DDX5 (Probable ATP-dependent RNA helicase DDX5), Bos taurus [A0A3Q1M155]

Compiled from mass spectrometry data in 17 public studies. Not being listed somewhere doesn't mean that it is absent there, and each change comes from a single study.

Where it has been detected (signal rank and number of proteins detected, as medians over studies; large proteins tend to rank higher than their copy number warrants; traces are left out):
MDBK cells (Bos taurus with Caprine alphaherpesvirus 1): #36 of 3100 (1 study)
endometrial epithelial cells: #27 of 1700 (1 study)
MDBK cells: #38 of 3100 (1 study)
blastocyst: #210 of 2200 (2 studies, 160 to 260)
granulosa cells: #320 of 4100 (1 study)
myoblasts: #440 of 4800 (1 study)
cumulus cells: #340 of 2100 (1 study)
rumen epithelium: #650 of 3000 (1 study)
anterior pituitary: #830 of 3800 (1 study)
arcuate nucleus: #1100 of 4300 (1 study)
sperm: #840 of 2500 (1 study)
corpus luteum: #1100 of 1700 (1 study)
testis: #1900 of 4400 (1 study)
kidney: #2600 of 5200 (1 study)

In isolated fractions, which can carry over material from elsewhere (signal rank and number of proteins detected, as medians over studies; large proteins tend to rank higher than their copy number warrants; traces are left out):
uterine fluid, extracellular vesicles: #90 of 1200 (1 study)

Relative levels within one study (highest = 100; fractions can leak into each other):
endometrium decellularized extracellular matrix 100, oviduct decellularized extracellular matrix 42, ovarian medulla decellularized extracellular matrix 41

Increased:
pools of 4 in vivo-developed embryos from Holstein donor cows | blastocyst vs 8-12 cell stage | quantified only in blastocyst (n=4)

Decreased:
primary bovine myoblast lines derived from skeletal muscle and expanded in culture | conventional differentiation medium vs undifferentiated myoblasts in myoblast medium | 1.9-fold (n=2)

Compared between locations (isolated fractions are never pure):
Bos taurus decellularized extracellular matrix | endometrium vs oviduct | 2.3-fold higher (n=10)